Homo sapiens GGA3 (ADP-ribosylation factor-binding protein GGA3) (entries 1 to 173 of 346)

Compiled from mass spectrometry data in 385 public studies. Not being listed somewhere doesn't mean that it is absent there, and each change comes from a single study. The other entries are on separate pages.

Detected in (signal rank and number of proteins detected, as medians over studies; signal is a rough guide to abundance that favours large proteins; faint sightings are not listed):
  myotubes — no. 700 of 4800 (1 study)
  dental pulp stem cells — no. 780 of 4400 (1 study)
  tonsil — no. 980 of 5000 (1 study)
  pelvis bone marrow — no. 1300 of 5500 (1 study)
  vertebra bone marrow — no. 1300 of 5400 (1 study)
  white matter — no. 1500 of 6900 (1 study)
  blood serum — no. 790 of 1300 (1 study)
  HCT-15 cells — no. 1700 of 5900 (2 studies, 770 to 2700)
  prefrontal cortex — no. 2200 of 8500 (1 study)
  MM6 cells — no. 1900 of 5900 (1 study)
  perirhinal cortex — no. 1800 of 4900 (1 study)
  Ramos cells — no. 2200 of 6700 (2 studies, 2000 to 2400)
  iPSC-derived cardiomyocytes — no. 2500 of 8600 (2 studies, 1500 to 3400)
  skull — no. 1900 of 5100 (1 study)
  vertebra — no. 2000 of 5700 (1 study)
  K029A cells — no. 2200 of 6600 (1 study)
  endothelial colony forming cells — no. 2600 of 8300 (1 study)
  OCI-Ly1 cells — no. 2600 of 7900 (1 study)
  pleura — no. 2200 of 5500 (1 study)
  dorsolateral prefrontal cortex — no. 1600 of 2800 (1 study)
  Mono-Mac-6 cells — no. 2300 of 6000 (1 study)
  iPSC-derived neuronal cells — no. 2600 of 7600 (1 study)
  MCF7 and T47D cells — no. 2600 of 7400 (1 study)
  1321N1 cells — no. 3200 of 11000 (1 study)
  motor cortex — no. 1700 of 3000 (1 study)
  THP-1 macrophages — no. 2300 of 5500 (4 studies, 1200 to 3300)
  T2 cells — no. 2200 of 4700 (1 study)
  colon — no. 2200 of 4800 (1 study)
  frontal cortex — no. 2100 of 4100 (3 studies, 1200 to 2400)
  temporal cortex — no. 2300 of 4800 (2 studies, 1700 to 2800)
  RC-K8 cells — no. 2900 of 7800 (1 study)
  urothelial cells — no. 2800 of 7500 (1 study)
  OCI-AML3 cells — no. 2500 of 6000 (1 study)
  TEX cells — no. 2700 of 6800 (1 study)
  MAST109 cells — no. 3100 of 8700 (1 study)
  PL-21 cells — no. 2600 of 5700 (1 study)
  Mast97 cells — no. 3200 of 8700 (1 study)
  MFM223 and MDA-MB-231 cells — no. 2900 of 6900 (1 study)
  pelvis — no. 2600 of 5400 (1 study)
  trophectoderm-like cells — no. 3200 of 8600 (1 study)
  urothelial cells (Homo sapiens with BK polyomavirus) — no. 3000 of 7500 (1 study)
  peripheral blood mononuclear cells — no. 2800 of 6300 (3 studies, 2300 to 3100)
  iPSC-derived macrophages — no. 2800 of 6400 (2 studies, 1900 to 3700)
  renal proximal tubular epithelial cells — no. 3000 of 7500 (1 study)
  PC-3 cells — no. 3100 of 7500 (5 studies, 2800 to 5700)
  OPM-2 cells — no. 3200 of 8100 (1 study)
  SNU-423 cells — no. 2900 of 6600 (1 study)
  Ewing sarcoma cells — no. 3000 of 7300 (1 study)
  KCNR cells — no. 3300 of 8700 (1 study)
  renal proximal tubular epithelial cells (Homo sapiens with BK polyomavirus) — no. 3100 of 7500 (1 study)
  neutrophils — no. 2000 of 3000 (5 studies, 1100 to 2200)
  T47D cells — no. 2500 of 4800 (3 studies, 2200 to 3300)
  CA1 region of hippocampus — no. 2600 of 5300 (1 study)
  low-density neutrophils — no. 2000 of 3100 (1 study)
  EBC-1 cells — no. 3000 of 7100 (1 study)
  JJN-3 cells — no. 3300 of 8400 (1 study)
  lymphoma cell lines — no. 3500 of 9100 (1 study)
  SKM-1 cells — no. 2800 of 6000 (1 study)
  parietal cortex — no. 2200 of 3700 (1 study)
  MM.1S cells — no. 2800 of 5900 (7 studies, 2500 to 3500)
  Kasumi-1 cells — no. 2600 of 5000 (2 studies, 1800 to 3400)
  LP-1 cells — no. 3300 of 8100 (1 study)
  HD-MB03 cells — no. 2400 of 4300 (2 studies, 2100 to 2800)
  SK-BR-3 cells — no. 2800 of 5700 (2 studies, 1900 to 3600)
  HEK293T cells — no. 3100 of 7100 (18 studies, middle half 2700 to 4100)
  AML cells — no. 2900 of 6200 (2 studies, 1600 to 4200)
  Hep3B2.1-7 cells — no. 3000 of 6600 (1 study)
  U-87 MG cells — no. 3200 of 7400 (1 study)
  blood neutrophils — no. 2400 of 4200 (4 studies, 2200 to 2600)
  substantia nigra — no. 2600 of 5000 (2 studies, 2100 to 3200)
  SW1990 cells — no. 3100 of 7000 (1 study)
  embryoid bodies — no. 3200 of 7200 (1 study)
  HL-60 cells — no. 2600 of 4800 (2 studies, 2400 to 2800)
  entorhinal cortex — no. 2600 of 4800 (1 study)
  NBL-S cells — no. 2400 of 3900 (1 study)
  SD-1 cells — no. 2900 of 5700 (1 study)
  kidney endothelial cells — no. 3500 of 8500 (1 study)
  SaOS-2 cells — no. 3200 of 7000 (1 study)
  monocytes — no. 2400 of 3900 (1 study)
  SET-2 cells — no. 3000 of 5900 (1 study)
  cortical organoids — no. 3000 of 6100 (1 study)
  EOL-1 cells — no. 2900 of 5900 (1 study)
  cardiac endothelial cells — no. 3500 of 8400 (1 study)
  BeWo b30 cells — no. 2500 of 4000 (1 study)
  HFFF2 cells (Homo sapiens with Human betaherpesvirus 5) — no. 3200 of 6800 (1 study)
  cerebral cortex — no. 2900 of 5500 (4 studies, 2400 to 3200)
  lung endothelial cells — no. 3600 of 8500 (1 study)
  monocyte-derived macrophages — no. 3000 of 5800 (3 studies, 2400 to 3400)
  UT-7 cells — no. 3000 of 5900 (1 study)
  tumor — no. 3100 of 6200 (1 study)
  bone marrow plasma cells — no. 3000 of 5900 (1 study)
  DLD-1 cells — no. 3500 of 7800 (4 studies, 2000 to 4500)
  CD34+ hematopoietic stem/progenitor cells — no. 3300 of 7000 (1 study)
  GAMG cells — no. 3400 of 7400 (1 study)
  hippocampus — no. 2600 of 4200 (3 studies, 2500 to 2600)
  RKO cells — no. 3300 of 7100 (4 studies, 3100 to 4600)
  iPSC-derived neurons — no. 3600 of 8100 (3 studies, 2700 to 5300)
  iPSC-derived retinal pigment epithelium — no. 3400 of 7600 (1 study)
  granulosa cells — no. 3000 of 5700 (1 study)
  HFFF-TERT fibroblasts (Homo sapiens with Human betaherpesvirus 5) — no. 3300 of 7000 (2 studies, 3300 to 3400)
  PANC-1 cells — no. 3400 of 7200 (4 studies, 2800 to 5300)
  BT-549 cells — no. 3100 of 6100 (2 studies, 2200 to 4100)
  platelets — no. 2400 of 3500 (3 studies, 2300 to 2800)
  ME-1 cells — no. 3000 of 5800 (1 study)
  stem cell-derived islets — no. 2800 of 4700 (1 study)
  A549 cells (Homo sapiens with Influenza A virus) — no. 3800 of 8800 (2 studies, 3000 to 4600)
  hippocampal graft (Homo sapiens with Mus musculus) — no. 3500 of 7600 (1 study)
  fibroblasts — no. 3300 of 6800 (1 study)
  iPSC-derived dopaminergic neurons — no. 3800 of 8800 (1 study)
  ARPE-19 cells — no. 3300 of 6600 (2 studies, 2500 to 4200)
  LS180 cells — no. 4300 of 11000 (1 study)
  lentoid bodies — no. 3800 of 8700 (1 study)
  LS1034 cells — no. 3700 of 7900 (1 study)
  mesenchymal stem cells — no. 3400 of 6900 (2 studies, 3200 to 3700)
  Hs 578T cells — no. 3100 of 5500 (1 study)
  K562 cells — no. 3500 of 7200 (12 studies, middle half 2800 to 4200)
  induced pluripotent stem cells — no. 3700 of 7800 (9 studies, middle half 3100 to 3900)
  NB1 cells — no. 3800 of 8300 (2 studies, 3000 to 4600)
  iPSC-derived microglia — no. 3400 of 6700 (2 studies, 2700 to 4100)
  lung — no. 4100 of 9800 (2 studies, 3200 to 5100)
  HFFF-TERT fibroblasts (Homo sapiens with human cytomegalovirus) — no. 3600 of 7300 (1 study)
  leukemic stem/progenitor cells — no. 3700 of 7800 (1 study)
  microglia — no. 3600 of 7200 (1 study)
  MDA-MB-468 cells — no. 3800 of 8200 (2 studies, 3700 to 3900)
  SK-MEL-28 cells — no. 4400 of 11000 (1 study)
  THP-1 macrophages (Homo sapiens with Vaccinia virus) — no. 3600 of 7200 (1 study)
  MOLT-4 cells — no. 3300 of 6100 (1 study)
  HCT116 cells — no. 3400 of 6700 (17 studies, middle half 3100 to 3900)
  HUVEC — no. 3900 of 8500 (3 studies, 3900 to 5300)
  brain endothelial cells — no. 3900 of 8500 (1 study)
  ERα-CALUX cells — no. 2900 of 4700 (1 study)
  blood outgrowth endothelial cells — no. 3900 of 8300 (1 study)
  SIG-M5 cells — no. 3200 of 5800 (1 study)
  fibroblasts (Homo sapiens with Human betaherpesvirus 5) — no. 3500 of 6900 (1 study)
  cerebellum — no. 2600 of 3800 (1 study)
  MEG-01 cells — no. 3700 of 7300 (2 studies, 3000 to 4300)
  LX-2 cells — no. 3700 of 7300 (2 studies, 3100 to 4300)
  pericytes (Homo sapiens with Human immunodeficiency virus 1 with Severe acute respiratory syndrome coronavirus 2) — no. 3500 of 6500 (1 study)
  hESC-derived organoids — no. 3600 of 7200 (1 study)
  VL-17A cells — no. 3400 of 6100 (1 study)
  LM2 cells — no. 3700 of 7100 (1 study)
  NALM-6 cells — no. 3900 of 8100 (1 study)
  breast tumor — no. 3000 of 4600 (1 study)
  BT-474 cells — no. 3700 of 7300 (2 studies, 2600 to 4900)
  H441 cells — no. 3800 of 7600 (1 study)
  bronchial epithelial cells — no. 3300 of 5500 (1 study)
  RS4;11 cells — no. 3400 of 5800 (1 study)
  liver endothelial cells — no. 4100 of 8400 (1 study)
  A549 cells — no. 3800 of 7400 (13 studies, middle half 3400 to 4200)
  THP-1 cells — no. 3500 of 6100 (5 studies, 1400 to 4000)
  KG-1a cells — no. 3500 of 6000 (1 study)
  fibroblasts (Homo sapiens with human cytomegalovirus) — no. 3600 of 6600 (1 study)
  MOLM-13 cells — no. 3400 of 5800 (3 studies, 2300 to 5400)
  OCI-AML2 cells — no. 3500 of 6100 (1 study)
  OCI-AML5 cells — no. 3500 of 5900 (1 study)
  MV4-11 cells — no. 3900 of 7400 (3 studies, 3500 to 4500)
  pericytes (Homo sapiens with Severe acute respiratory syndrome coronavirus 2) — no. 3600 of 6500 (1 study)
  MDA-MB-231 cells — no. 3800 of 7000 (6 studies, 2900 to 5200)
  EA.hy926 cells — no. 4000 of 7900 (2 studies, 3900 to 4100)
  KBM-7 cells — no. 3900 of 7500 (1 study)
  SH-SY5Y cells — no. 4100 of 8000 (10 studies, middle half 3900 to 4300)
  Huh7 cells — no. 4100 of 8200 (5 studies, 2600 to 4800)
  dentate gyrus — no. 3200 of 4900 (1 study)
  HFFF2 cells — no. 3700 of 6700 (1 study)
  kidney tubular epithelial cells — no. 4400 of 9200 (1 study)
  HEL92.1.7 cells — no. 3500 of 5800 (1 study)
  bronchial epithelial cells (Homo sapiens with Severe acute respiratory syndrome-related coronavirus) — no. 3400 of 5400 (1 study)
  memory T cells — no. 3400 of 5500 (1 study)
  Ishikawa cells — no. 3800 of 6800 (1 study)
  WM239A cells — no. 3900 of 7200 (1 study)
  left atrium — no. 3300 of 5300 (1 study)
  U2OS cells — no. 3900 of 7000 (10 studies, middle half 3100 to 4400)
  GP2d cells — no. 3600 of 6200 (1 study)